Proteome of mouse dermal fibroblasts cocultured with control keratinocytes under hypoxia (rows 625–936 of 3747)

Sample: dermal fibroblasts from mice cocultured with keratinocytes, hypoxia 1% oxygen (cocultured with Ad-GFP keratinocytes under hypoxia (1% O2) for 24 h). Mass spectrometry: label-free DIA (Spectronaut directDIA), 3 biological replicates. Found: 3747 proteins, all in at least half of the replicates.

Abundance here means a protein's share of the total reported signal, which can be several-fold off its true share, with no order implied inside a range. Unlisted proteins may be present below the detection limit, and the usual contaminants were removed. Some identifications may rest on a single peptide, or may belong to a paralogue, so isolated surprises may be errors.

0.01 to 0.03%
Gene	Protein
Abce1	ATP-binding cassette sub-family E member 1
Acadl	Long-chain specific acyl-CoA dehydrogenase, mitochondrial
Acot2	Acyl-coenzyme A thioesterase 2, mitochondrial
Acp1	Low molecular weight phosphotyrosine protein phosphatase
Actr1a	Alpha-centractin
Adk	Adenosine kinase
Adrm1	Proteasomal ubiquitin receptor ADRM1
Aimp1	Aminoacyl tRNA synthase complex-interacting multifunctional protein 1
Akap12	A-kinase anchor protein 12
Akr1b8	Aldose reductase-related protein 2
Aldh18a1	Delta-1-pyrroline-5-carboxylate synthase
Alyref	THO complex subunit 4
Anp32e	Acidic leucine-rich nuclear phosphoprotein 32 family member E
Ap2a2	AP-2 complex subunit alpha-2
Ap2s1	AP-2 complex subunit sigma
Ar	Androgen receptor
Arl1	ADP-ribosylation factor-like protein 1
Arl6ip1	ADP-ribosylation factor-like protein 6-interacting protein 1
Asah1	Acid ceramidase
Asph	Aspartyl/asparaginyl beta-hydroxylase
Atg7	Ubiquitin-like modifier-activating enzyme ATG7
Atox1	Copper transport protein ATOX1
Atp5f1d	ATP synthase F(1) complex subunit delta, mitochondrial
Atp5f1e	ATP synthase F(1) complex subunit epsilon, mitochondrial
Atp5me	ATP synthase F(0) complex subunit e, mitochondrial
Atp5mk	ATP synthase F(0) complex subunit k, mitochondrial
Atp5pd	ATP synthase peripheral stalk subunit d, mitochondrial
Atp6v0c	V-type proton ATPase 16 kDa proteolipid subunit c
Atp6v1a	V-type proton ATPase catalytic subunit A
Bag3	BAG family molecular chaperone regulator 3
Bclaf1	Bcl-2-associated transcription factor 1
Bgn	Biglycan
Bzw1	eIF5-mimic protein 2
Calm1/Calm2/Calm3	Calmodulin-1
Caprin1	Caprin-1
Cars1	Cysteine--tRNA ligase, cytoplasmic
Cast	Calpastatin
Cat	Catalase
Cavin2	Caveolae-associated protein 2
Cbr1	Carbonyl reductase [NADPH] 1
Ccn2	CCN family member 2
Cdc37	Hsp90 co-chaperone Cdc37
Cdipt	CDP-diacylglycerol--inositol 3-phosphatidyltransferase
Cdv3	Protein CDV3
Cfl2	Cofilin-2
Chmp4b	Charged multivesicular body protein 4b
Cnpy2	Protein canopy homolog 2
Col5a1	Collagen alpha-1(V) chain
Copb1	Coatomer subunit beta
Coro1b	Coronin-1B
Cpne1	Copine-1
Cpne3	Copine-3
Cpsf6	Cleavage and polyadenylation specificity factor subunit 6
Crtap	Cartilage-associated protein
Cse1l	Exportin-2
Cspg4	Chondroitin sulfate proteoglycan 4
Ctnna1	Catenin alpha-1
Ctsa	Lysosomal protective protein
Ctsl	Procathepsin L
Cyb5a	Cytochrome b5
Cyc1	Cytochrome c1, heme protein, mitochondrial
Dazap1	DAZ-associated protein 1
Dbn1	Drebrin
Dctn2	Dynactin subunit 2
Ddt	D-dopachrome decarboxylase
Ddx1	ATP-dependent RNA helicase DDX1
Ddx19a	ATP-dependent RNA helicase DDX19A
Ddx39b	Spliceosome RNA helicase Ddx39b
Ddx5	Probable ATP-dependent RNA helicase DDX5
Dhrs1	Dehydrogenase/reductase SDR family member 1
Dhx9	ATP-dependent RNA helicase A
Dnaja2	DnaJ homolog subfamily A member 2
Dnm1l	Dynamin-1-like protein
Dnm2	Dynamin-2
Dpp3	Dipeptidyl peptidase 3
Dync1li1	Cytoplasmic dynein 1 light intermediate chain 1
Ebp	3-beta-hydroxysteroid-Delta(8),Delta(7)-isomerase
Ehd1	EH domain-containing protein 1
Eif1a	Eukaryotic translation initiation factor 1A
Eif3a	Eukaryotic translation initiation factor 3 subunit A
Eif3b	Eukaryotic translation initiation factor 3 subunit B
Eif3c	Eukaryotic translation initiation factor 3 subunit C
Eif3e	Eukaryotic translation initiation factor 3 subunit E
Eif3f	Eukaryotic translation initiation factor 3 subunit F
Eif3g	Eukaryotic translation initiation factor 3 subunit G
Eif3h	Eukaryotic translation initiation factor 3 subunit H
Eif3i	Eukaryotic translation initiation factor 3 subunit I
Eif3l	Eukaryotic translation initiation factor 3 subunit L
Eif4a3	Eukaryotic initiation factor 4A-III
Eif4b	Eukaryotic translation initiation factor 4B
Eif4e	Eukaryotic translation initiation factor 4E
Eif4g1	Eukaryotic translation initiation factor 4 gamma 1
Eif6	Eukaryotic translation initiation factor 6
Emd	Emerin
Epb41l3	Band 4.1-like protein 3
Epdr1	Mammalian ependymin-related protein 1
Ergic1	Endoplasmic reticulum-Golgi intermediate compartment protein 1
Erp44	Endoplasmic reticulum resident protein 44
Etf1	Eukaryotic peptide chain release factor subunit 1
Fabp4	Fatty acid-binding protein, adipocyte
Fah	Fumarylacetoacetase
Fasn	Fatty acid synthase
Fbl	rRNA 2'-O-methyltransferase fibrillarin
Fbn1	Fibrillin-1
Fdps	Farnesyl pyrophosphate synthase
Fh	Fumarate hydratase, mitochondrial
Fhl2	Four and a half LIM domains protein 2
Fhl3	Four and a half LIM domains protein 3
Fubp1	Far upstream element-binding protein 1
G6pdx	Glucose-6-phosphate 1-dehydrogenase X
Galk1	Galactokinase
Gcn1	Stalled ribosome sensor GCN1
Glg1	Golgi apparatus protein 1
Glipr2	Golgi-associated plant pathogenesis-related protein 1
Glrx	Glutaredoxin-1
Glrx3	Glutaredoxin-3
Gls	Glutaminase kidney isoform, mitochondrial
Gmfb	Glia maturation factor beta
Gnas	Guanine nucleotide-binding protein G(s) subunit alpha isoforms short
Gng12	Guanine nucleotide-binding protein G(I)/G(S)/G(O) subunit gamma-12
Gns	N-acetylglucosamine-6-sulfatase
Got1	Aspartate aminotransferase, cytoplasmic
Gpx1	Glutathione peroxidase 1
Gspt1	Eukaryotic peptide chain release factor GTP-binding subunit ERF3A
Gsta3	Glutathione S-transferase A3
Gsta4	Glutathione S-transferase A4
Hadha	Trifunctional enzyme subunit alpha, mitochondrial
Hdgf	Hepatoma-derived growth factor
Hm13	Signal peptide peptidase
Hmga1	High mobility group protein HMG-I/HMG-Y
Hnrnpa0	Heterogeneous nuclear ribonucleoprotein A0
Hnrnph2	Heterogeneous nuclear ribonucleoprotein H2
Hnrnpul2	Heterogeneous nuclear ribonucleoprotein U-like protein 2
Hp1bp3	Heterochromatin protein 1-binding protein 3
Hsd17b12	Very-long-chain 3-oxoacyl-CoA reductase
Hsd17b4	Peroxisomal multifunctional enzyme type 2
Hspa1b	Heat shock 70 kDa protein 1B
Hsph1	Heat shock protein 105 kDa
Iars1	Isoleucine--tRNA ligase, cytoplasmic
Idh2	Isocitrate dehydrogenase [NADP], mitochondrial
Ifi204	Interferon-activable protein 204
Ifitm3	Interferon-induced transmembrane protein 3
Impdh2	Inosine-5'-monophosphate dehydrogenase 2
Ipo5	Importin-5
Itgav	Integrin alpha-V
Kars1	Lysine--tRNA ligase
Khdrbs1	KH domain-containing, RNA-binding, signal transduction-associated protein 1
Khsrp	Far upstream element-binding protein 2
Kif5b	Kinesin-1 heavy chain
Lman2	Vesicular integral-membrane protein VIP36
Lmod1	Leiomodin-1
Lonp2	Lon protease homolog 2, peroxisomal
Lrrc15	Leucine-rich repeat-containing protein 15
Lta4h	Leukotriene A-4 hydrolase
Lxn	Latexin
M6pr	Cation-dependent mannose-6-phosphate receptor
Manf	Mesencephalic astrocyte-derived neurotrophic factor
Map2k1	Dual specificity mitogen-activated protein kinase kinase 1
Mapk1	Mitogen-activated protein kinase 1
Mapk3	Mitogen-activated protein kinase 3
Mars1	Methionine--tRNA ligase, cytoplasmic
Matr3	Matrin-3
Mbnl2	Muscleblind-like protein 2
Me1	NADP-dependent malic enzyme
Mfge8	Lactadherin
Mgst1	Microsomal glutathione S-transferase 1
Mlec	Malectin
Mthfd1l	Monofunctional C1-tetrahydrofolate synthase, mitochondrial
Mybbp1a	Myb-binding protein 1A
Mydgf	Myeloid-derived growth factor
Myh1	Myosin-1
Myof	Myoferlin
Nans	N-acetylneuraminate-9-phosphate synthase
Nap1l1	Nucleosome assembly protein 1-like 1
Napa	Alpha-soluble NSF attachment protein
Ndufa4	Cytochrome c oxidase subunit NDUFA4
Ndufa4l2	NADH dehydrogenase [ubiquinone] 1 alpha subcomplex subunit 4-like 2
Nedd4	E3 ubiquitin-protein ligase NEDD4
Niban2	Protein Niban 2
Nmt1	Glycylpeptide N-tetradecanoyltransferase 1
Nsfl1c	NSFL1 cofactor p47
Nt5c	5'(3')-deoxyribonucleotidase, cytosolic type
Nudc	Nuclear migration protein nudC
Ogdh	2-oxoglutarate dehydrogenase complex component E1
Ostc	Oligosaccharyltransferase complex subunit OSTC
Oxct1	Succinyl-CoA:3-ketoacid coenzyme A transferase 1, mitochondrial
P3h2	Prolyl 3-hydroxylase 2
Pafah1b1	Platelet-activating factor acetylhydrolase IB subunit beta
Paics	Bifunctional phosphoribosylaminoimidazole carboxylase/phosphoribosylaminoimidazole succinocarboxamide synthetase
Pakap	PALM2-AKAP2 fusion protein
Pbxip1	Pre-B-cell leukemia transcription factor-interacting protein 1
Pcna	Proliferating cell nuclear antigen
Pdcd6ip	Programmed cell death 6-interacting protein
Pdha1	Pyruvate dehydrogenase E1 component subunit alpha, somatic form, mitochondrial
Pdhb	Pyruvate dehydrogenase E1 component subunit beta, mitochondrial
Pdia5	Protein disulfide-isomerase A5
Pfkl	ATP-dependent 6-phosphofructokinase, liver type
Picalm	Phosphatidylinositol-binding clathrin assembly protein
Pitpnb	Phosphatidylinositol transfer protein beta isoform
Plod2	Procollagen-lysine,2-oxoglutarate 5-dioxygenase 2
Plpp3	Phospholipid phosphatase 3
Ppa1	Inorganic pyrophosphatase
Ppp1cb	Serine/threonine-protein phosphatase PP1-beta catalytic subunit
Prdm16	Histone-lysine N-methyltransferase PRDM16
Prkacb	cAMP-dependent protein kinase catalytic subunit beta
Prkar2a	cAMP-dependent protein kinase type II-alpha regulatory subunit
Prmt1	Protein arginine N-methyltransferase 1
Prpf19	Pre-mRNA-processing factor 19
Psmb3	Proteasome subunit beta type-3
Psmb5	Proteasome subunit beta type-5
Psmc4	26S proteasome regulatory subunit 6B
Psmc5	26S proteasome regulatory subunit 8
Psmc6	26S proteasome regulatory subunit 10B
Psmd11	26S proteasome non-ATPase regulatory subunit 11
Psmd12	26S proteasome non-ATPase regulatory subunit 12
Psmd14	26S proteasome non-ATPase regulatory subunit 14
Psmd2	26S proteasome non-ATPase regulatory subunit 2
Psmd4	26S proteasome non-ATPase regulatory subunit 4
Psmd8	26S proteasome non-ATPase regulatory subunit 8
Ptgr3	Prostaglandin reductase-3
Pttg1ip	Pituitary tumor-transforming gene 1 protein-interacting protein
Pygb	Glycogen phosphorylase, brain form
Q9D937	Uncharacterized protein C11orf98 homolog
Qars1	Glutamine--tRNA ligase
Rab6a	Ras-related protein Rab-6A
Rad23b	UV excision repair protein RAD23 homolog B
Rala	Ras-related protein Ral-A
Raly	RNA-binding protein Raly
Ranbp3	Ran-binding protein 3
Rap1a	Ras-related protein Rap-1A
Rbbp4	Histone-binding protein RBBP4
Rbm14	RNA-binding protein 14
Rbx1	E3 ubiquitin-protein ligase RBX1
Rcc2	Protein RCC2
Rcn1	Reticulocalbin-1
Reep5	Receptor expression-enhancing protein 5
Rer1	Protein RER1
Rhoc	Rho-related GTP-binding protein RhoC
Ripk3	Receptor-interacting serine/threonine-protein kinase 3
Rnh1	Ribonuclease inhibitor
Rnpep	Aminopeptidase B
Rtcb	RNA-splicing ligase RtcB homolog
Samhd1	Deoxynucleoside triphosphate triphosphohydrolase SAMHD1
Sarnp	SAP domain-containing ribonucleoprotein
Sdhb	Succinate dehydrogenase [ubiquinone] iron-sulfur subunit, mitochondrial
Sec11a	Signal peptidase complex catalytic subunit SEC11A
Sec13	Protein SEC13 homolog
Sec22b	Vesicle-trafficking protein SEC22b
Selenbp1/Selenbp2	Methanethiol oxidase
Serpina3g	Serine protease inhibitor A3G
Sf1	Splicing factor 1
Sf3b3	Splicing factor 3B subunit 3
Sfn	14-3-3 protein sigma
Sh3bgrl	Adapter Sh3bgrl
Sh3bgrl3	SH3 domain-binding glutamic acid-rich-like protein 3
Sh3gl1	Endophilin-A2
Sh3pxd2b	SH3 and PX domain-containing protein 2B
Slc25a24	Mitochondrial adenyl nucleotide antiporter SLC25A24
Slc2a1	Solute carrier family 2, facilitated glucose transporter member 1
Snrpa	U1 small nuclear ribonucleoprotein A
Snrpd1	Small nuclear ribonucleoprotein Sm D1
Snrpg	Small nuclear ribonucleoprotein G
Snu13	NHP2-like protein 1
Snx1	Sorting nexin-1
Snx3	Sorting nexin-3
Snx9	Sorting nexin-9
Sod2	Superoxide dismutase [Mn], mitochondrial
Sorbs1	Sorbin and SH3 domain-containing protein 1
Spcs3	Signal peptidase complex subunit 3
Spr	Sepiapterin reductase
Sptan1	Spectrin alpha chain, non-erythrocytic 1
Ssb	Lupus La protein homolog
Stt3b	Dolichyl-diphosphooligosaccharide--protein glycosyltransferase subunit STT3B
Sucla2	Succinate--CoA ligase [ADP-forming] subunit beta, mitochondrial
Suclg1	Succinate--CoA ligase [ADP/GDP-forming] subunit alpha, mitochondrial
Sugt1	Protein SGT1 homolog
Sumo2	Small ubiquitin-related modifier 2
Tbca	Tubulin-specific chaperone A
Tm9sf2	Transmembrane 9 superfamily member 2
Tm9sf3	Transmembrane 9 superfamily member 3
Tmem167a	Protein kish-A
Tmod3	Tropomodulin-3
Tmpo	Lamina-associated polypeptide 2, isoforms beta/delta/epsilon/gamma
Tmx3	Protein disulfide-isomerase TMX3
Tnpo1	Transportin-1
Tor1aip1	Torsin-1A-interacting protein 1
Tpd52l2	Tumor protein D54
Tubb2b	Tubulin beta-2B chain
Tufm	Elongation factor Tu, mitochondrial
Twf1	Twinfilin-1
Txnl1	Thioredoxin-like protein 1
Txnrd1	Thioredoxin reductase 1, cytoplasmic
U2af2	Splicing factor U2AF 65 kDa subunit
Ube2i	SUMO-conjugating enzyme UBC9
Ube2k	Ubiquitin-conjugating enzyme E2 K
Ubl5	Ubiquitin-like protein 5
Ubqln2	Ubiquilin-2
Ugdh	UDP-glucose 6-dehydrogenase
Uggt1	UDP-glucose:glycoprotein glucosyltransferase 1
Ugp2	UTP--glucose-1-phosphate uridylyltransferase
Uqcrc1	Cytochrome b-c1 complex subunit 1, mitochondrial
Uqcrc2	Cytochrome b-c1 complex subunit 2, mitochondrial
Uso1	General vesicular transport factor p115
Usp14	Ubiquitin carboxyl-terminal hydrolase 14
Usp5	Ubiquitin carboxyl-terminal hydrolase 5
Vapa	Vesicle-associated membrane protein-associated protein A
Vasp	Vasodilator-stimulated phosphoprotein
Vps35	Vacuolar protein sorting-associated protein 35
Vwa5a	von Willebrand factor A domain-containing protein 5A
Wars1	Tryptophan--tRNA ligase, cytoplasmic
Wdr82	WD repeat-containing protein 82
Yars1	Tyrosine--tRNA ligase, cytoplasmic